== Mus musculus 4931406C07Rik – RIKEN cDNA 4931406C07 gene [A0A1L1SSF8] ==

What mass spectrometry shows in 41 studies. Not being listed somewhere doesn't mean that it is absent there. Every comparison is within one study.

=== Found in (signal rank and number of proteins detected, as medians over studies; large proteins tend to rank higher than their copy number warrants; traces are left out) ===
adipose tissue | no. 390 of 6500 (1 study)
gonadal white adipocytes | no. 580 of 7600 (1 study)
cortex | no. 930 of 6700 (1 study)
C2C12 cells | no. 1100 of 7200 (1 study)
astrocytes | no. 1000 of 6200 (1 study)
kidney (Mus musculus with Mouse kidney parvovirus) | no. 740 of 2100 (1 study)
stomach | no. 1700 of 7700 (1 study)
spleen | no. 1900 of 8300 (3 studies, 1900 to 2100)
cortical thymic epithelial cells | no. 1300 of 2900 (1 study)
midbrain | no. 1700 of 5100 (1 study)
quadriceps muscle | no. 1500 of 4000 (1 study)
MIN6 cells | no. 2400 of 8300 (1 study)
Hepa 1-6 cells | no. 1800 of 4500 (1 study)
Y1 cells | no. 1600 of 3400 (1 study)
mast cells | no. 2200 of 6600 (1 study)
neural progenitor cells | no. 2300 of 6300 (1 study)
intestinal crypts | no. 1900 of 4100 (1 study)
IMG microglial cells | no. 2800 of 7700 (2 studies, 1600 to 4000)
nucleus pulposus | no. 2300 of 4300 (1 study)
pluripotent stem cells | no. 3200 of 7000 (1 study)
hepatoma cells | no. 3800 of 8600 (1 study)
embryonic stem cells | no. 3000 of 4900 (3 studies, 2200 to 3400)
heart | no. 3500 of 5900 (5 studies, 1900 to 4000)
cardiomyocytes | no. 3800 of 5500 (1 study)
ML-1 cells | no. 4300 of 7000 (1 study)

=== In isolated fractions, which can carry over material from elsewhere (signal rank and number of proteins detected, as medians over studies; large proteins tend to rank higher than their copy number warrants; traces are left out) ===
gonadal white adipocytes, culture medium | no. 160 of 6900 (1 study)
feces, extracellular proteins (Mus musculus with microbial community) | no. 96 of 370 (1 study)
kidney, nuclear extract | no. 860 of 7200 (1 study)
brain microvessels, microvascular fragments | no. 980 of 9100 (1 study)
C2C12 cells, cytoplasm | no. 1200 of 6900 (1 study)
small intestinal epithelial cells, cytosol | no. 1300 of 4900 (1 study)
cerebral cortex, synaptoneurosomes | no. 2000 of 8600 (1 study)

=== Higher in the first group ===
distant normal liver tissue of mice with hepatocellular carcinoma | HCC recurrence vs no recurrence | 1.7x (n=7)
white adipose tissue of mice | 5% protein vs 20% protein diet, both high-carbohydrate, wild type | 2.5x (n=4)

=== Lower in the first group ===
primary CD4+ T cells from mice transduced with an empty vector | CD3/CD28 activation for 24 h vs non-stimulated, empty vector | 1.5x (n=4)
CD8+ T cells from wild-type mice | CD3/CD28 stimulation for 48 h vs not stimulated, Foxk1 knockout | 1.8x (n=4)
epiblast-like cells differentiated for 48 h from mouse J1 embryonic stem cells vs naive mouse J1 embryonic stem cells cultured in 2i/LIF | epiblast-like cells (48 h differentiation) vs naive embryonic stem cells, both wild type | 1.8x (n=3)
medium conditioned for 24 h by gonadal white adipose tissue adipocytes from high-fat-diet-fed mice | medium from Atg7 knockout adipocytes vs medium from wild type adipocytes, both on high-fat diet | 2.1x (n=4)

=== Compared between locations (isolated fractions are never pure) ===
Mus musculus nuclear extract | kidney vs liver, ZT4 | 5.5x higher (n=3)
Mus musculus nuclear extract | kidney vs liver, ZT7 | 7.5x higher (n=3)
hepatocytes sorted by CD73 and E-cadherin from mouse liver | lobule layer 8 vs lobule layer 1 | 2.1x lower (n=5)
Mus musculus nuclear extract | lung vs liver, ZT7 | 1.8x lower (n=3)
Mus musculus nuclear extract | lung vs liver, ZT10 | 10x lower (n=3)